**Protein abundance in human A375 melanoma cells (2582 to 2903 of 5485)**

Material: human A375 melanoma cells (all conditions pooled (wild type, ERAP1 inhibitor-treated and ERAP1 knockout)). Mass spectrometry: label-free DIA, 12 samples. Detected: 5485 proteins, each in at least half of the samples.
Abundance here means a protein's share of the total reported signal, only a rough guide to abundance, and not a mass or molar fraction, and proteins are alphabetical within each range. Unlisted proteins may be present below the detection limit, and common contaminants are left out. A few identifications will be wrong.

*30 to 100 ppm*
- AAAS Aladin [Q9NRG9]
- AACS Acetoacetyl-CoA synthetase [Q86V21]
- AARSD1 Alanyl-tRNA editing protein Aarsd1 [Q9BTE6]
- ABHD6 Monoacylglycerol lipase ABHD6 [Q9BV23]
- ABR Active breakpoint cluster region-related protein [Q12979]
- ABRAXAS2 BRISC complex subunit Abraxas 2 [Q15018]
- ACOT8 Acyl-coenzyme A thioesterase 8 [O14734]
- ACOX1 Peroxisomal acyl-coenzyme A oxidase 1 [Q15067]
- AGFG1 Arf-GAP domain and FG repeat-containing protein 1 [P52594]
- ANAPC4 Anaphase-promoting complex subunit 4 [Q9UJX5]
- ANAPC7 Anaphase-promoting complex subunit 7 [Q9UJX3]
- ANKFY1 Rabankyrin-5 [Q9P2R3]
- ANKH Mineralization regulator ANKH [Q9HCJ1]
- AP3S1 AP-3 complex subunit sigma-1 [Q92572]
- AQR RNA helicase aquarius [O60306]
- ARAF Serine/threonine-protein kinase A-Raf [P10398]
- ARFGEF2 Brefeldin A-inhibited guanine nucleotide-exchange protein 2 [Q9Y6D5]
- ARMC6 Armadillo repeat-containing protein 6 [Q6NXE6]
- ARPP19 cAMP-regulated phosphoprotein 19 [P56211]
- ASCC3 Activating signal cointegrator 1 complex subunit 3 [Q8N3C0]
- ASF1A Histone chaperone ASF1A [Q9Y294]
- ATG9A Autophagy-related protein 9A [Q7Z3C6]
- ATP5F1D ATP synthase F(1) complex subunit delta, mitochondrial [P30049]
- ATXN2 Ataxin-2 [Q99700]
- AUP1 Lipid droplet-regulating VLDL assembly factor AUP1 [Q9Y679]
- BAG3 BAG family molecular chaperone regulator 3 [O95817]
- BAG6 Large proline-rich protein BAG6 [P46379]
- BAZ1B Tyrosine-protein kinase BAZ1B [Q9UIG0]
- BTF3L4 Transcription factor BTF3 homolog 4 [Q96K17]
- C19orf53 Leydig cell tumor 10 kDa protein homolog [Q9UNZ5]
- CAMSAP2 Calmodulin-regulated spectrin-associated protein 2 [Q08AD1]
- CC2D1A Coiled-coil and C2 domain-containing protein 1A [Q6P1N0]
- CCDC25 Coiled-coil domain-containing protein 25 [Q86WR0]
- CD74 HLA class II histocompatibility antigen gamma chain [P04233]
- CDK2 Cyclin-dependent kinase 2 [P24941]
- CDK4 Cyclin-dependent kinase 4 [P11802]
- CEP55 Centrosomal protein of 55 kDa [Q53EZ4]
- CHID1 Chitinase domain-containing protein 1 [Q9BWS9]
- CHP1 Calcineurin B homologous protein 1 [Q99653]
- CHPF Chondroitin sulfate synthase 2 [Q8IZ52]
- CLPTM1 Putative lipid scramblase CLPTM1 [O96005]
- CMBL Carboxymethylenebutenolidase homolog [Q96DG6]
- COA7 Cytochrome c oxidase assembly factor 7 [Q96BR5]
- COG5 Conserved oligomeric Golgi complex subunit 5 [Q9UP83]
- COIL Coilin [P38432]
- COPS7A COP9 signalosome complex subunit 7a [Q9UBW8]
- CPSF1 Cleavage and polyadenylation specificity factor subunit 1 [Q10570]
- CPT1A Carnitine O-palmitoyltransferase 1, liver isoform [P50416]
- CRNKL1 Crooked neck-like protein 1 [Q9BZJ0]
- CSTF2 Cleavage stimulation factor subunit 2 [P33240]
- CTCF Transcriptional repressor CTCF [P49711]
- DBR1 Lariat debranching enzyme [Q9UK59]
- DBT Lipoamide acyltransferase component of branched-chain alpha-keto acid dehydrogenase complex, mitochondrial [P11182]
- DCTN5 Dynactin subunit 5 [Q9BTE1]
- DDB2 DNA damage-binding protein 2 [Q92466]
- DHODH Dihydroorotate dehydrogenase (quinone), mitochondrial [Q02127]
- DHX29 ATP-dependent RNA helicase DHX29 [Q7Z478]
- DIMT1 Dimethyladenosine transferase [Q9UNQ2]
- DNAJC19 Mitochondrial import inner membrane translocase subunit TIM14 [Q96DA6]
- DPP7 Dipeptidyl peptidase 2 [Q9UHL4]
- EFL1 Elongation factor-like GTPase 1 [Q7Z2Z2]
- EI24 Etoposide-induced protein 2.4 homolog [O14681]
- EIF4E2 Eukaryotic translation initiation factor 4E type 2 [O60573]
- ELAC2 Zinc phosphodiesterase ELAC protein 2 [Q9BQ52]
- ELL RNA polymerase II elongation factor ELL [P55199]
- ELP2 Elongator complex protein 2 [Q6IA86]
- EMC4 ER membrane protein complex subunit 4 [Q5J8M3]
- EMC7 Endoplasmic reticulum membrane protein complex subunit 7 [Q9NPA0]
- EML2 Echinoderm microtubule-associated protein-like 2 [O95834]
- ENOPH1 Enolase-phosphatase E1 [Q9UHY7]
- EPS15 Epidermal growth factor receptor substrate 15 [P42566]
- ERGIC3 Endoplasmic reticulum-Golgi intermediate compartment protein 3 [Q9Y282]
- FAM114A1 Protein NOXP20 [Q8IWE2]
- FECH Ferrochelatase, mitochondrial [P22830]
- FKBP9 Peptidyl-prolyl cis-trans isomerase FKBP9 [O95302]
- FRMD4A FERM domain-containing protein 4A [Q9P2Q2]
- FSD1 Fibronectin type III and SPRY domain-containing protein 1 [Q9BTV5]
- GDAP1 Ganglioside-induced differentiation-associated protein 1 [Q8TB36]
- GET4 Golgi to ER traffic protein 4 homolog [Q7L5D6]
- GFM2 Ribosome-releasing factor 2, mitochondrial [Q969S9]
- GLYR1 Cytokine-like nuclear factor N-PAC [Q49A26]
- GMDS GDP-mannose 4,6 dehydratase [O60547]
- GMPPA Mannose-1-phosphate guanylyltransferase regulatory subunit alpha [Q96IJ6]
- GNA11 Guanine nucleotide-binding protein subunit alpha-11 [P29992]
- GOLGA3 Golgin subfamily A member 3 [Q08378]
- GOLGB1 Golgin subfamily B member 1 [Q14789]
- GORASP2 Golgi reassembly-stacking protein 2 [Q9H8Y8]
- GPN1 GPN-loop GTPase 1 [Q9HCN4]
- GRIPAP1 GRIP1-associated protein 1 [Q4V328]
- GSTM2 Glutathione S-transferase Mu 2 [P28161]
- GTF2H4 General transcription factor IIH subunit 4 [Q92759]
- GTF3C1 General transcription factor 3C polypeptide 1 [Q12789]
- GTF3C5 General transcription factor 3C polypeptide 5 [Q9Y5Q8]
- HECTD1 E3 ubiquitin-protein ligase HECTD1 [Q9ULT8]
- HIBCH 3-hydroxyisobutyryl-CoA hydrolase, mitochondrial [Q6NVY1]
- HMCES Abasic site processing protein HMCES [Q96FZ2]
- HMGCL Hydroxymethylglutaryl-CoA lyase, mitochondrial [P35914]
- HTATSF1 17S U2 SnRNP complex component HTATSF1 [O43719]
- HTRA2 Serine protease HTRA2, mitochondrial [O43464]
- IDI1 Isopentenyl-diphosphate Delta-isomerase 1 [Q13907]
- IKBIP Inhibitor of nuclear factor kappa-B kinase-interacting protein [Q70UQ0]
- IKBKB Inhibitor of nuclear factor kappa-B kinase subunit beta [O14920]
- IMP3 U3 small nucleolar ribonucleoprotein protein IMP3 [Q9NV31]
- INTS1 Integrator complex subunit 1 [Q8N201]
- ISOC2 Isochorismatase domain-containing protein 2 [Q96AB3]
- ITPRID2 Protein ITPRID2 [P28290]
- KIAA1217 Sickle tail protein homolog [Q5T5P2]
- KIF2C Kinesin-like protein KIF2C [Q99661]
- KRAS GTPase KRas [P01116]
- LANCL2 LanC-like protein 2 [Q9NS86]
- LARP4 La-related protein 4 [Q71RC2]
- LNPEP Leucyl-cystinyl aminopeptidase [Q9UIQ6]
- LRP1 Prolow-density lipoprotein receptor-related protein 1 [Q07954]
- LUC7L Putative RNA-binding protein Luc7-like 1 [Q9NQ29]
- MAP1A Microtubule-associated protein 1A [P78559]
- MCMBP Mini-chromosome maintenance complex-binding protein [Q9BTE3]
- MEMO1 Protein MEMO1 [Q9Y316]
- MINPP1 Multiple inositol polyphosphate phosphatase 1 [Q9UNW1]
- MKI67 Proliferation marker protein Ki-67 [P46013]
- MLF2 Myeloid leukemia factor 2 [Q15773]
- MOCS3 Adenylyltransferase and sulfurtransferase MOCS3 [O95396]
- MPG DNA-3-methyladenine glycosylase [P29372]
- MPST 3-mercaptopyruvate sulfurtransferase [P25325]
- MRPL17 Large ribosomal subunit protein bL17m [Q9NRX2]
- MRPL21 Large ribosomal subunit protein bL21m [Q7Z2W9]
- MRPL28 Large ribosomal subunit protein bL28m [Q13084]
- MRPL32 Large ribosomal subunit protein bL32m [Q9BYC8]
- MRPL39 Large ribosomal subunit protein mL39 [Q9NYK5]
- MRPL44 Large ribosomal subunit protein mL44 [Q9H9J2]
- MRPL46 Large ribosomal subunit protein mL46 [Q9H2W6]
- MRPL47 Large ribosomal subunit protein uL29m [Q9HD33]
- MRPL48 Large ribosomal subunit protein mL48 [Q96GC5]
- MRPL51 Large ribosomal subunit protein mL51 [Q4U2R6]
- MRPS11 Small ribosomal subunit protein uS11m [P82912]
- MRPS2 Small ribosomal subunit protein uS2m [Q9Y399]
- MRPS21 Small ribosomal subunit protein bS21m [P82921]
- MSI2 RNA-binding protein Musashi homolog 2 [Q96DH6]
- MTCH1 Mitochondrial carrier homolog 1 [Q9NZJ7]
- MTIF2 Translation initiation factor IF-2, mitochondrial [P46199]
- MVB12A Multivesicular body subunit 12A [Q96EY5]
- MYO9B Unconventional myosin-IXb [Q13459]
- NCDN Neurochondrin [Q9UBB6]
- NDUFAF3 NADH dehydrogenase [ubiquinone] 1 alpha subcomplex assembly factor 3 [Q9BU61]
- NFKB2 Nuclear factor NF-kappa-B p100 subunit [Q00653]
- NGDN Neuroguidin [Q8NEJ9]
- NLE1 Notchless protein homolog 1 [Q9NVX2]
- NRBP1 Nuclear receptor-binding protein [Q9UHY1]
- NSDHL Sterol-4-alpha-carboxylate 3-dehydrogenase, decarboxylating [Q15738]
- NUP37 Nucleoporin Nup37 [Q8NFH4]
- NUP85 Nuclear pore complex protein Nup85 [Q9BW27]
- OTUD7B OTU domain-containing protein 7B [Q6GQQ9]
- OXA1L Mitochondrial inner membrane protein OXA1L [Q15070]
- PACSIN2 Protein kinase C and casein kinase substrate in neurons protein 2 [Q9UNF0]
- PAK4 Serine/threonine-protein kinase PAK 4 [O96013]
- PBXIP1 Pre-B-cell leukemia transcription factor-interacting protein 1 [Q96AQ6]
- PDLIM7 PDZ and LIM domain protein 7 [Q9NR12]
- PEX16 Peroxisomal membrane protein PEX16 [Q9Y5Y5]
- PEX19 Peroxisomal biogenesis factor 19 [P40855]
- PGP Glycerol-3-phosphate phosphatase [A6NDG6]
- PHLDA1 Pleckstrin homology-like domain family A member 1 [Q8WV24]
- PI4KB Phosphatidylinositol 4-kinase beta [Q9UBF8]
- PIGK GPI-anchor transamidase [Q92643]
- PLP2 Proteolipid protein 2 [Q04941]
- POLD2 DNA polymerase delta subunit 2 [P49005]
- POR NADPH--cytochrome P450 reductase [P16435]
- PPP1R11 E3 ubiquitin-protein ligase PPP1R11 [O60927]
- PPP4R3A Serine/threonine-protein phosphatase 4 regulatory subunit 3A [Q6IN85]
- PPP6C Serine/threonine-protein phosphatase 6 catalytic subunit [O00743]
- PPWD1 Peptidylprolyl isomerase domain and WD repeat-containing protein 1 [Q96BP3]
- PRRC2A Protein PRRC2A [P48634]
- PSME3IP1 PSME3-interacting protein [Q9GZU8]
- PSMG1 Proteasome assembly chaperone 1 [O95456]
- PSMG2 Proteasome assembly chaperone 2 [Q969U7]
- PTGES2 Prostaglandin E synthase 2 [Q9H7Z7]
- PUM1 Pumilio homolog 1 [Q14671]
- PWP1 Periodic tryptophan protein 1 homolog [Q13610]
- RAB18 Ras-related protein Rab-18 [Q9NP72]
- RAB29 Ras-related protein Rab-7L1 [O14966]
- RAB3GAP1 Rab3 GTPase-activating protein catalytic subunit [Q15042]
- RANBP9 Ran-binding protein 9 [Q96S59]
- RAP1GDS1 Rap1 GTPase-GDP dissociation stimulator 1 [P52306]
- RBM12B RNA-binding protein 12B [Q8IXT5]
- RIOX2 Ribosomal oxygenase 2 [Q8IUF8]
- RNF40 E3 ubiquitin-protein ligase BRE1B [O75150]
- RPS6KB2 Ribosomal protein S6 kinase beta-2 [Q9UBS0]
- RSRC2 Arginine/serine-rich coiled-coil protein 2 [Q7L4I2]
- RSU1 Ras suppressor protein 1 [Q15404]
- SAMHD1 Deoxynucleoside triphosphate triphosphohydrolase SAMHD1 [Q9Y3Z3]
- SAP30BP SAP30-binding protein [Q9UHR5]
- SEC11A Signal peptidase complex catalytic subunit SEC11A [P67812]
- SEC16A Protein transport protein Sec16A [O15027]
- SEC24D Protein transport protein Sec24D [O94855]
- SERPINB8 Serpin B8 [P50452]
- SH3GLB2 Endophilin-B2 [Q9NR46]
- SKIC2 Superkiller complex protein 2 [Q15477]
- SKIC3 Superkiller complex protein 3 [Q6PGP7]
- SLC20A1 Sodium-dependent phosphate transporter 1 [Q8WUM9]
- SLC30A1 Proton-coupled zinc antiporter SLC30A1 [Q9Y6M5]
- SLC30A9 Proton-coupled zinc antiporter SLC30A9, mitochondrial [Q6PML9]
- SOD3 Extracellular superoxide dismutase [Cu-Zn] [P08294]
- SPPL2A Signal peptide peptidase-like 2A [Q8TCT8]
- SRA1 Steroid receptor RNA activator 1 [Q9HD15]
- SREK1 Splicing regulatory glutamine/lysine-rich protein 1 [Q8WXA9]
- STK3 Serine/threonine-protein kinase 3 [Q13188]
- STX7 Syntaxin-7 [O15400]
- TASOR2 Protein TASOR 2 [Q5VWN6]
- TELO2 Telomere length regulation protein TEL2 homolog [Q9Y4R8]
- TFAP2B Transcription factor AP-2-beta [Q92481]
- TIMM23 Mitochondrial import inner membrane translocase subunit Tim23 [O14925]
- TK1 Thymidine kinase, cytosolic [P04183]
- TLE3 Transducin-like enhancer protein 3 [Q04726]
- TMEM11 Transmembrane protein 11, mitochondrial [P17152]
- TMEM179B Transmembrane protein 179B [Q7Z7N9]
- TMEM70 Transmembrane protein 70, mitochondrial [Q9BUB7]
- TOM1 Target of Myb1 membrane trafficking protein [O60784]
- TRIP12 E3 ubiquitin-protein ligase TRIP12 [Q14669]
- TRNT1 CCA tRNA nucleotidyltransferase 1, mitochondrial [Q96Q11]
- TSSC4 U5 small nuclear ribonucleoprotein TSSC4 [Q9Y5U2]
- TTN Titin [Q8WZ42]
- TUBGCP3 Gamma-tubulin complex component 3 [Q96CW5]
- TXLNG Gamma-taxilin [Q9NUQ3]
- UBE2G2 Ubiquitin-conjugating enzyme E2 G2 [P60604]
- UBE2L6 Ubiquitin/ISG15-conjugating enzyme E2 L6 [O14933]
- UBE2T Ubiquitin-conjugating enzyme E2 T [Q9NPD8]
- UBE4A Ubiquitin conjugation factor E4 A [Q14139]
- UBXN4 UBX domain-containing protein 4 [Q92575]
- UCK2 Uridine-cytidine kinase 2 [Q9BZX2]
- UTP6 U3 small nucleolar RNA-associated protein 6 homolog [Q9NYH9]
- VAT1L Synaptic vesicle membrane protein VAT-1 homolog-like [Q9HCJ6]
- VPS4B Vacuolar protein sorting-associated protein 4B [O75351]
- WASHC5 WASH complex subunit 5 [Q12768]
- WASL Actin nucleation-promoting factor WASL [O00401]
- WDR55 WD repeat-containing protein 55 [Q9H6Y2]
- YARS2 Tyrosine--tRNA ligase, mitochondrial [Q9Y2Z4]
- YIPF6 Protein YIPF6 [Q96EC8]
- YLPM1 YLP motif-containing protein 1 [P49750]
- YTHDF1 YTH domain-containing family protein 1 [Q9BYJ9]
- YY1 Transcriptional repressor protein YY1 [P25490]
- ZC3H11A Zinc finger CCCH domain-containing protein 11A [O75152]
- ZNF384 Zinc finger protein 384 [Q8TF68]
- ZNF638 Zinc finger protein 638 [Q14966]

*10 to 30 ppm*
- AGL Glycogen debranching enzyme [P35573]
- AMOTL1 Angiomotin-like protein 1 [Q8IY63]
- BAIAP2L1 BAR/IMD domain-containing adapter protein 2-like 1 [Q9UHR4]
- BOD1L1 Biorientation of chromosomes in cell division protein 1-like 1 [Q8NFC6]
- CA5B Carbonic anhydrase 5B, mitochondrial [Q9Y2D0]
- CASP7 Caspase-7 [P55210]
- CDC23 Cell division cycle protein 23 homolog [Q9UJX2]
- CERT1 Ceramide transfer protein [Q9Y5P4]
- CFAP99 Cilia- and flagella-associated protein 99 [D6REC4]
- CHMP4A Charged multivesicular body protein 4a [Q9BY43]
- CLASP2 CLIP-associating protein 2 [O75122]
- CMAS N-acylneuraminate cytidylyltransferase [Q8NFW8]
- CNOT2 CCR4-NOT transcription complex subunit 2 [Q9NZN8]
- CRAT Carnitine O-acetyltransferase [P43155]
- DAXX Death domain-associated protein 6 [Q9UER7]
- DCXR L-xylulose reductase [Q7Z4W1]
- DHCR7 7-dehydrocholesterol reductase [Q9UBM7]
- DHFR Dihydrofolate reductase [P00374]
- DRG2 Developmentally-regulated GTP-binding protein 2 [P55039]
- EGLN1 Egl nine homolog 1 [Q9GZT9]
- EIF2B2 Translation initiation factor eIF2B subunit beta [P49770]
- EPDR1 Mammalian ependymin-related protein 1 [Q9UM22]
- FADD FAS-associated death domain protein [Q13158]
- FAM91A1 Protein FAM91A1 [Q658Y4]
- FMR1 Fragile X messenger ribonucleoprotein 1 [Q06787]
- GTPBP1 GTP-binding protein 1 [O00178]
- HBS1L HBS1-like protein [Q9Y450]
- HDDC2 5'-deoxynucleotidase HDDC2 [Q7Z4H3]
- HSF1 Heat shock factor protein 1 [Q00613]
- HSPA14 Heat shock 70 kDa protein 14 [Q0VDF9]
- ISY1 Pre-mRNA-splicing factor ISY1 homolog [Q9ULR0]
- ITCH E3 ubiquitin-protein ligase Itchy homolog [Q96J02]
- IWS1 Protein IWS1 homolog [Q96ST2]
- KDM5B Lysine-specific demethylase 5B [Q9UGL1]
- LTV1 Protein LTV1 homolog [Q96GA3]
- LUZP1 Leucine zipper protein 1 [Q86V48]
- MMAB Corrinoid adenosyltransferase MMAB [Q96EY8]
- MRM1 rRNA methyltransferase 1, mitochondrial [Q6IN84]
- MRPL1 Large ribosomal subunit protein uL1m [Q9BYD6]
- MRPL20 Large ribosomal subunit protein bL20m [Q9BYC9]
- MT-ATP8 ATP synthase F(0) complex subunit 8 [P03928]
- NAA25 N-alpha-acetyltransferase 25, NatB auxiliary subunit [Q14CX7]
- NAGK N-acetyl-D-glucosamine kinase [Q9UJ70]
- NDE1 Nuclear distribution protein nudE homolog 1 [Q9NXR1]
- NEK7 Serine/threonine-protein kinase Nek7 [Q8TDX7]
- NFATC2 Nuclear factor of activated T-cells, cytoplasmic 2 [Q13469]
- NIBAN1 Protein Niban 1 [Q9BZQ8]
- NOL10 Nucleolar protein 10 [Q9BSC4]
- NSRP1 Nuclear speckle splicing regulatory protein 1 [Q9H0G5]
- NUDT3 Diphosphoinositol polyphosphate phosphohydrolase 1 [O95989]
- PLBD2 Putative phospholipase B-like 2 [Q8NHP8]
- POLR1A DNA-directed RNA polymerase I subunit RPA1 [O95602]
- PPP4R2 Serine/threonine-protein phosphatase 4 regulatory subunit 2 [Q9NY27]
- PRCP Lysosomal Pro-X carboxypeptidase [P42785]
- PROCR Endothelial protein C receptor [Q9UNN8]
- PTGR1 Prostaglandin reductase 1 [Q14914]
- QRICH1 Transcriptional regulator QRICH1 [Q2TAL8]
- RBBP5 Retinoblastoma-binding protein 5 [Q15291]
- RETSAT All-trans-retinol 13,14-reductase [Q6NUM9]
- RIC8A Chaperone Ric-8A [Q9NPQ8]
- RIF1 Telomere-associated protein RIF1 [Q5UIP0]
- RTF1 RNA polymerase-associated protein RTF1 homolog [Q92541]
- SCYL1 N-terminal kinase-like protein [Q96KG9]
- SEPHS1 Selenide, water dikinase 1 [P49903]
- SLAIN2 SLAIN motif-containing protein 2 [Q9P270]
- SLC35B2 Adenosine 3'-phospho 5'-phosphosulfate transporter 1 [Q8TB61]
- SLC35E2A Solute carrier family 35 member E2A [P0CK97]
- SPTLC1 Serine palmitoyltransferase 1 [O15269]
- SSU72 RNA polymerase II subunit A C-terminal domain phosphatase SSU72 [Q9NP77]
- STK4 Serine/threonine-protein kinase 4 [Q13043]
- STXBP1 Syntaxin-binding protein 1 [P61764]
- SV2A Synaptic vesicle glycoprotein 2A [Q7L0J3]
- THOC2 THO complex subunit 2 [Q8NI27]
- TJP1 Tight junction protein 1 [Q07157]
- TMED1 Transmembrane emp24 domain-containing protein 1 [Q13445]
- TMEM214 Transmembrane protein 214 [Q6NUQ4]
- TRIM33 E3 ubiquitin-protein ligase TRIM33 [Q9UPN9]
- WDR33 pre-mRNA 3' end processing protein WDR33 [Q9C0J8]
- XAB2 Pre-mRNA-splicing factor SYF1 [Q9HCS7]
- ZFP91 E3 ubiquitin-protein ligase ZFP91 [Q96JP5]
- ZFPL1 Zinc finger protein-like 1 [O95159]